**VIT_15s0021g02700, Expansin-B2, Vitis vinifera**

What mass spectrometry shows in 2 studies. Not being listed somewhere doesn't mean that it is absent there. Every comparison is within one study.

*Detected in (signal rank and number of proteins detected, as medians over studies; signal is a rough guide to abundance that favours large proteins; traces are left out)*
  berry skin (Vitis vinifera with Vitis labrusca) [no. 18 of 820 (1 study)]
  berry skin [no. 38 of 1000 (1 study)]
  berry skin (Vitis vinifera with Vitis berlandieri with Vitis riparia) [no. 170 of 1000 (1 study)]

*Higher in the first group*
  berry mesocarp of Niagara Rosada grapevine | veraison vs pre-veraison | quantified only in Veraison (n=3)
  berry mesocarp of Niagara Rosada grapevine | post-veraison vs pre-veraison | quantified only in Post-veraison (n=3)

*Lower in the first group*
  berry mesocarp of Niagara Rosada grapevine | post-veraison vs veraison | 2.6× (n=3)